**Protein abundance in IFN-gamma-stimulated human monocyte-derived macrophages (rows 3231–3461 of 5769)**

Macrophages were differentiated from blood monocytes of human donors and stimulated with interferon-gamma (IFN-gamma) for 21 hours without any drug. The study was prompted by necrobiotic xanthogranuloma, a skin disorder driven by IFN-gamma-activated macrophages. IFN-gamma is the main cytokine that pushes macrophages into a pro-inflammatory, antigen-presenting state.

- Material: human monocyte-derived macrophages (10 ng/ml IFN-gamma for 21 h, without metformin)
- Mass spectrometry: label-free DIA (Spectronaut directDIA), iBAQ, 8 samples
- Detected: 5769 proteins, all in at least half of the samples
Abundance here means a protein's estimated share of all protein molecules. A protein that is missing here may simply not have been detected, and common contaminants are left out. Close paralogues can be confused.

Symbol	Protein name	Share (ppm)
CHERP	Calcium homeostasis endoplasmic reticulum protein	7.9
PDK3	[Pyruvate dehydrogenase (acetyl-transferring)] kinase isozyme 3, mitochondrial	7.9
PLXNC1	Plexin-C1	7.9
STK25	Serine/threonine-protein kinase 25	7.9
WDR18	WD repeat-containing protein 18	7.9
DCAF7	DDB1- and CUL4-associated factor 7	7.9
COA7	Cytochrome c oxidase assembly factor 7	7.8
SNX30	Sorting nexin-30	7.8
PPP1R12C	Protein phosphatase 1 regulatory subunit 12C	7.8
CD33	Myeloid cell surface antigen CD33	7.8
CNBP	CCHC-type zinc finger nucleic acid binding protein	7.8
NUDT4	Diphosphoinositol polyphosphate phosphohydrolase 2	7.8
CBX5	Chromobox protein homolog 5	7.8
MVB12A	Multivesicular body subunit 12A	7.8
USP18	Ubl carboxyl-terminal hydrolase 18	7.8
MRPL37	Large ribosomal subunit protein mL37	7.8
SNRPB2	U2 small nuclear ribonucleoprotein B''	7.8
NFYA	Nuclear transcription factor Y subunit alpha	7.8
LIMD1	LIM domain-containing protein 1	7.8
MRPL46	Large ribosomal subunit protein mL46	7.8
TRMT10C	tRNA methyltransferase 10 homolog C	7.8
ITPRIP	Inositol 1,4,5-trisphosphate receptor-interacting protein	7.8
GALT	Galactose-1-phosphate uridylyltransferase	7.7
ICOSLG	ICOS ligand	7.7
NOL7	U3 small nucleolar RNA-associated protein NOL7	7.7
PSME3IP1	PSME3-interacting protein	7.7
WDR26	WD repeat-containing protein 26	7.7
ST3GAL1	CMP-N-acetylneuraminate-beta-galactosamide-alpha-2,3-sialyltransferase 1	7.7
PAG1	Phosphoprotein associated with glycosphingolipid-enriched microdomains 1	7.7
SELENOK	Selenoprotein K	7.7
AGPAT5	1-acyl-sn-glycerol-3-phosphate acyltransferase epsilon	7.7
RPS4Y1	Small ribosomal subunit protein eS4, Y isoform 1	7.7
L3HYPDH	Trans-3-hydroxy-L-proline dehydratase	7.7
STRN3	Striatin-3	7.7
NMRAL1	NmrA-like family domain-containing protein 1	7.7
CXCL16	C-X-C motif chemokine 16	7.7
MOV10	Helicase MOV-10	7.7
CLASP2	CLIP-associating protein 2	7.7
LIN7A	Protein lin-7 homolog A	7.7
PLRG1	Pleiotropic regulator 1	7.7
MPI	Mannose-6-phosphate isomerase	7.7
ERC1	ELKS/Rab6-interacting/CAST family member 1	7.7
DBT	Lipoamide acyltransferase component of branched-chain alpha-keto acid dehydrogenase complex, mitochondrial	7.7
IRAK3	Interleukin-1 receptor-associated kinase 3	7.7
PPIL4	Peptidyl-prolyl cis-trans isomerase-like 4	7.6
MRPL21	Large ribosomal subunit protein bL21m	7.6
TREX1	Three-prime repair exonuclease 1	7.6
PTPN9	Tyrosine-protein phosphatase non-receptor type 9	7.6
UNC13D	Protein unc-13 homolog D	7.6
STK3	Serine/threonine-protein kinase 3	7.6
SLAIN2	SLAIN motif-containing protein 2	7.6
NAT1	Arylamine N-acetyltransferase 1	7.6
IFI27	Interferon alpha-inducible protein 27, mitochondrial	7.6
BCL10	B-cell lymphoma/leukemia 10	7.6
SPHK1	Sphingosine kinase 1	7.6
PROCR	Endothelial protein C receptor	7.6
RAB11FIP1	Rab11 family-interacting protein 1	7.6
TOMM5	Mitochondrial import receptor subunit TOM5 homolog	7.6
ACOT11	Acyl-coenzyme A thioesterase 11	7.6
ENDOD1	Endonuclease domain-containing 1 protein	7.5
ATP5MJ	ATP synthase F(0) complex subunit j, mitochondrial	7.5
ERGIC3	Endoplasmic reticulum-Golgi intermediate compartment protein 3	7.5
TMX2	Thioredoxin-related transmembrane protein 2	7.5
ALDH1B1	Aldehyde dehydrogenase X, mitochondrial	7.5
ARHGAP9	Rho GTPase-activating protein 9	7.5
HDAC1	Histone deacetylase 1	7.5
KPNA1	Importin subunit alpha-5	7.5
DNAJC1	DnaJ homolog subfamily C member 1	7.5
COPS7B	COP9 signalosome complex subunit 7b	7.5
VPS37C	Vacuolar protein sorting-associated protein 37C	7.5
TTC39B	Tetratricopeptide repeat protein 39B	7.4
NDUFA12	NADH dehydrogenase [ubiquinone] 1 alpha subcomplex subunit 12	7.4
RAB39A	Ras-related protein Rab-39A	7.4
BABAM1	BRISC and BRCA1-A complex member 1	7.4
NUP160	Nuclear pore complex protein Nup160	7.4
CNOT1	CCR4-NOT transcription complex subunit 1	7.4
USP8	Ubiquitin carboxyl-terminal hydrolase 8	7.4
COQ7	NADPH-dependent 3-demethoxyubiquinone 3-hydroxylase, mitochondrial	7.4
GPAA1	GPI-anchor transamidase component GPAA1	7.4
TDRD7	Tudor domain-containing protein 7	7.4
STX6	Syntaxin-6	7.4
BDH1	D-beta-hydroxybutyrate dehydrogenase, mitochondrial	7.4
EXOSC7	Exosome complex component RRP42	7.4
IFI44L	Interferon-induced protein 44-like	7.4
WDFY4	WD repeat- and FYVE domain-containing protein 4	7.4
CSF2RA	Granulocyte-macrophage colony-stimulating factor receptor subunit alpha	7.4
ARL15	ADP-ribosylation factor-like protein 15	7.4
ROCK1	Rho-associated protein kinase 1	7.4
MOB2	MOB kinase activator 2	7.4
PRRC2C	Protein PRRC2C	7.4
FES	Tyrosine-protein kinase Fes/Fps	7.4
GIGYF2	GRB10-interacting GYF protein 2	7.4
RNF170	E3 ubiquitin-protein ligase RNF170	7.4
MTMR6	Phosphatidylinositol-3,5-bisphosphate 3-phosphatase MTMR6	7.3
PDCL3	Phosducin-like protein 3	7.3
STX16	Syntaxin-16	7.3
TRIR	Telomerase RNA component interacting RNase	7.3
NUP37	Nucleoporin Nup37	7.3
NRBF2	Nuclear receptor-binding factor 2	7.3
CPSF1	Cleavage and polyadenylation specificity factor subunit 1	7.3
FABP3	Fatty acid-binding protein, heart	7.3
GALNT7	N-acetylgalactosaminyltransferase 7	7.3
ATXN10	Ataxin-10	7.3
CSGALNACT2	Chondroitin sulfate N-acetylgalactosaminyltransferase 2	7.3
THEM6	Protein THEM6	7.3
NOP16	Nucleolar protein 16	7.3
GADD45GIP1	Large ribosomal subunit protein mL64	7.3
SMAD2	Mothers against decapentaplegic homolog 2	7.3
CHKB	Choline/ethanolamine kinase	7.3
PPP4R3A	Serine/threonine-protein phosphatase 4 regulatory subunit 3A	7.3
TUBB1	Tubulin beta-1 chain	7.3
FGD3	FYVE, RhoGEF and PH domain-containing protein 3	7.3
HS2ST1	Heparan sulfate 2-O-sulfotransferase 1	7.3
NDUFB7	NADH dehydrogenase [ubiquinone] 1 beta subcomplex subunit 7	7.2
GSK3A	Glycogen synthase kinase-3 alpha	7.2
ADD1	Alpha-adducin	7.2
MRPS12	Small ribosomal subunit protein uS12m	7.2
CCM2	Cerebral cavernous malformations 2 protein	7.2
NFS1	Cysteine desulfurase	7.2
SS18	Protein SSXT	7.2
AFG1L	AFG1-like ATPase	7.2
MRPL58	Large ribosomal subunit protein mL62	7.2
PCYT2	Ethanolamine-phosphate cytidylyltransferase	7.2
SURF1	Surfeit locus protein 1	7.2
ZFP36L1	mRNA decay activator protein ZFP36L1	7.2
RAMAC	RNA guanine-N7 methyltransferase activating subunit	7.2
POGLUT1	Protein O-glucosyltransferase 1	7.2
MITF	Microphthalmia-associated transcription factor	7.2
ABCF3	ATP-binding cassette sub-family F member 3	7.2
TMEM63A	Mechanosensitive cation channel TMEM63A	7.2
NPEPL1	Probable aminopeptidase NPEPL1	7.2
MRPS18B	Small ribosomal subunit protein mS40	7.2
HSDL1	Inactive hydroxysteroid dehydrogenase-like protein 1	7.1
HRH4	Histamine H4 receptor	7.1
ARIH1	E3 ubiquitin-protein ligase ARIH1	7.1
WDR81	WD repeat-containing protein 81	7.1
ASCC1	Activating signal cointegrator 1 complex subunit 1	7.1
XRN1	5'-3' exoribonuclease 1	7.1
PTGS2	Prostaglandin G/H synthase 2	7.1
NR3C1	Glucocorticoid receptor	7.1
HSPBP1	Hsp70-binding protein 1	7.1
CUL3	Cullin-3	7.1
IFT27	Intraflagellar transport protein 27 homolog	7.1
DHRS1	Dehydrogenase/reductase SDR family member 1	7.1
DAP3	Small ribosomal subunit protein mS29	7.1
SLC25A40	Mitochondrial glutathione transporter SLC25A40	7.1
MECR	Enoyl-[acyl-carrier-protein] reductase, mitochondrial	7.1
PPP4R1	Serine/threonine-protein phosphatase 4 regulatory subunit 1	7
MECP2	Methyl-CpG-binding protein 2	7
THOC1	THO complex subunit 1	7
ANKRD13A	Ankyrin repeat domain-containing protein 13A	7
TRAPPC12	Trafficking protein particle complex subunit 12	7
STK38	Serine/threonine-protein kinase 38	7
SRA1	Steroid receptor RNA activator 1	7
MIA2	Melanoma inhibitory activity protein 2	7
DGKA	Diacylglycerol kinase alpha	7
PEX14	Peroxisomal membrane protein PEX14	7
PRKACB	cAMP-dependent protein kinase catalytic subunit beta	7
AGL	Glycogen debranching enzyme	7
MVK	Mevalonate kinase	7
GRSF1	G-rich sequence factor 1	7
VIPAS39	Spermatogenesis-defective protein 39 homolog	7
XIAP	E3 ubiquitin-protein ligase XIAP	6.9
MRPL2	Large ribosomal subunit protein uL2m	6.9
DTD1	D-aminoacyl-tRNA deacylase 1	6.9
CMTR1	Cap-specific mRNA (nucleoside-2'-O-)-methyltransferase 1	6.9
LYAR	Cell growth-regulating nucleolar protein	6.9
YIPF6	Protein YIPF6	6.9
RBCK1	RanBP-type and C3HC4-type zinc finger-containing protein 1	6.9
WIPI2	WD repeat domain phosphoinositide-interacting protein 2	6.9
SLC25A10	Mitochondrial dicarboxylate carrier	6.9
TATDN1	Deoxyribonuclease TATDN1	6.9
PARL	Presenilin-associated rhomboid-like protein, mitochondrial	6.9
INPP1	Inositol polyphosphate 1-phosphatase	6.9
TRABD	TraB domain-containing protein	6.9
STX18	Syntaxin-18	6.9
GNG12	Guanine nucleotide-binding protein G(I)/G(S)/G(O) subunit gamma-12	6.8
MEFV	Pyrin	6.8
TBL3	Transducin beta-like protein 3	6.8
TPM2	Tropomyosin beta chain	6.8
APPL2	DCC-interacting protein 13-beta	6.8
TRIP4	Activating signal cointegrator 1	6.8
LUZP1	Leucine zipper protein 1	6.8
PBXIP1	Pre-B-cell leukemia transcription factor-interacting protein 1	6.8
GATAD2A	Transcriptional repressor p66-alpha	6.8
TXNIP	Thioredoxin-interacting protein	6.8
MTMR14	Phosphatidylinositol-3,5-bisphosphate 3-phosphatase MTMR14	6.8
FCAR	Immunoglobulin alpha Fc receptor	6.8
PANK4	4'-phosphopantetheine phosphatase	6.8
TBC1D2B	TBC1 domain family member 2B	6.8
EIF4E2	Eukaryotic translation initiation factor 4E type 2	6.8
PATL1	Protein PAT1 homolog 1	6.7
LRSAM1	E3 ubiquitin-protein ligase LRSAM1	6.7
CDKN1B	Cyclin-dependent kinase inhibitor 1B	6.7
GTPBP4	GTP-binding protein 4	6.7
GIT1	ARF GTPase-activating protein GIT1	6.7
ITGB3	Integrin beta-3	6.7
SPAG5	Sperm-associated antigen 5	6.7
HGH1	Protein HGH1 homolog	6.7
MRPL55	Large ribosomal subunit protein mL55	6.7
CNPY4	Protein canopy homolog 4	6.7
GOLGA3	Golgin subfamily A member 3	6.7
WNK1	Serine/threonine-protein kinase WNK1	6.6
SCO2	Protein SCO2 homolog, mitochondrial	6.6
GOLGB1	Golgin subfamily B member 1	6.6
CGGBP1	CGG triplet repeat-binding protein 1	6.6
KXD1	KxDL motif-containing protein 1	6.6
TSTD1	Thiosulfate:glutathione sulfurtransferase	6.6
SMCR8	Guanine nucleotide exchange protein SMCR8	6.6
NUP205	Nuclear pore complex protein Nup205	6.6
SLC4A2	Anion exchange protein 2	6.6
RTF1	RNA polymerase-associated protein RTF1 homolog	6.6
PIK3CG	Phosphatidylinositol 4,5-bisphosphate 3-kinase catalytic subunit gamma isoform	6.6
GRWD1	Glutamate-rich WD repeat-containing protein 1	6.6
CNOT2	CCR4-NOT transcription complex subunit 2	6.6
PIGU	GPI-anchor transamidase component PIGU	6.6
COG4	Conserved oligomeric Golgi complex subunit 4	6.6
TOR2A	Torsin-2A	6.5
AKAP10	A-kinase anchor protein 10, mitochondrial	6.5
HUWE1	E3 ubiquitin-protein ligase HUWE1	6.5
TBRG4	FAST kinase domain-containing protein 4	6.5
MRPS18A	Large ribosomal subunit protein mL66	6.5
MRAS	Ras-related protein M-Ras	6.5
LILRB5	Leukocyte immunoglobulin-like receptor subfamily B member 5	6.5
RASA1	Ras GTPase-activating protein 1	6.5
HERC4	Probable E3 ubiquitin-protein ligase HERC4	6.5
NOL6	Nucleolar protein 6	6.5
SLC7A11	Cystine/glutamate transporter	6.5
ITPRID2	Protein ITPRID2	6.5
PHYKPL	5-phosphohydroxy-L-lysine phospho-lyase	6.5
PRP4K	Serine/threonine-protein kinase PRP4 homolog	6.5